== cadA (Inducible lysine decarboxylase), Escherichia coli ==

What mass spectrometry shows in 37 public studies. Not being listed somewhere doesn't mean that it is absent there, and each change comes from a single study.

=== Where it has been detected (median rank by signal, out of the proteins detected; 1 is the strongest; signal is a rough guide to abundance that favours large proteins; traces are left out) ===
- adhered cells | no. 210 of 1000 (1 study)
- cultured cells (Escherichia coli with Eggerthella lenta) | no. 240 of 1300 (1 study)
- cultured cells | no. 480 of 1900 (27 studies, middle half 210 to 690)
- cultured cells (Escherichia coli with Escherichia phage hildybeyeler) | no. 890 of 2400 (1 study)
- biofilm | no. 960 of 2100 (2 studies, 440 to 1500)

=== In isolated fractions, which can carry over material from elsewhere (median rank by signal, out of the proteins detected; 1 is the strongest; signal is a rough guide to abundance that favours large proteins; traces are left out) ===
- cultured cells, extracellular vesicles | no. 93 of 750 (1 study)
- cultured cells, membrane vesicles, gradient fraction 2 | no. 110 of 760 (1 study)
- cultured cells, insoluble fraction | no. 250 of 1100 (1 study)
- cultured cells, membrane vesicles, gradient fraction 3 | no. 380 of 1600 (1 study)
- cultured cells, membrane vesicles, gradient fraction 11 | no. 440 of 1900 (1 study)
- cultured cells, membrane vesicles | no. 410 of 1500 (1 study)
- cultured cells, membranes | no. 470 of 2000 (1 study)
- cultured cells, membrane vesicles, gradient fraction 8 | no. 480 of 2000 (1 study)
- cultured cells, membrane vesicles, gradient fraction 7 | no. 560 of 2000 (1 study)

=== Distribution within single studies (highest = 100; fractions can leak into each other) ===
- fractions of cultured cells: membrane vesicles, gradient fraction 2 100, membrane vesicles, gradient fraction 3 50, membrane vesicles, gradient fraction 8 42, membranes 42, down to membrane vesicles, gradient fraction 5 28
- fractions of cultured cells: Tris/Triton X-100-soluble fraction 100, Tris-soluble fraction 84, Tris/SDS-soluble fraction 30

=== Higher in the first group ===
- fur ryhB double deletion vs wild type, aerobic growth — uropathogenic Escherichia coli CFT073 cells grown in MOPS glucose minimal medium — 5-fold (n=3)
- 90 min outgrowth vs stationary phase (0 min) — Escherichia coli K-12 cells growing in LB — 3.6-fold (n=2)
- lon E240K suppressor vs rnpA49 parent, both at 40 C — Escherichia coli K-12 MG1655 cultures — 1.8-fold (n=2)
- 5x rnpA49 amplification vs rnpA49 parent, both at 30 C — Escherichia coli K-12 MG1655 cultures — 4.1-fold (n=2)
- 5x rnpA49 amplification vs rnpA49 parent, both at 40 C — Escherichia coli K-12 MG1655 cultures — 6.7-fold (n=2)

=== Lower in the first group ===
- dnaKJ deletion vs wild type — Escherichia coli MG1655 cells grown in LB — 2.7-fold (n=2)
- miaA deletion vs wild type — extraintestinal pathogenic Escherichia coli strain UTI89 grown in LB to mid-log phase — quantified only in wild type (n=3)
- nitroxoline-resistant mutant M7 vs wild type — Escherichia coli ATCC 25922 grown to early stationary phase in Mueller-Hinton broth — 1.5-fold (n=4)
- nitroxoline-resistant mutant M10 vs wild type — Escherichia coli ATCC 25922 grown to early stationary phase in Mueller-Hinton broth — 2.9-fold (n=4)
- mnmA deletion vs wild type — Escherichia coli BW25113 cells grown anaerobically in LB with nitrate — 4.9-fold (n=3)

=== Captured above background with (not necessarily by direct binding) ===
- PL4 probe enrichment vs DMSO — probe-labelled proteins enriched from live Escherichia coli K12 ΔpdxJ cells — 2.9-fold (n=3)
- PL5 probe enrichment vs DMSO — probe-labelled proteins enriched from live Escherichia coli K12 ΔpdxJ cells — 3.8-fold (n=3)
- PL8 probe enrichment vs DMSO — probe-labelled proteins enriched from live Escherichia coli K12 ΔpdxJ cells — 4.6-fold (n=3)

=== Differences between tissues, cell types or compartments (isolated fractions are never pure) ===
- Tris/Triton X-100-soluble fraction vs Tris-soluble fraction — Escherichia coli K-12 MG1655 cells grown in LB to early stationary phase — 1.7-fold higher (n=3)
- Tris/SDS-soluble fraction vs Tris-soluble fraction — Escherichia coli K-12 MG1655 cells grown in LB to early stationary phase — 2.7-fold lower (n=3)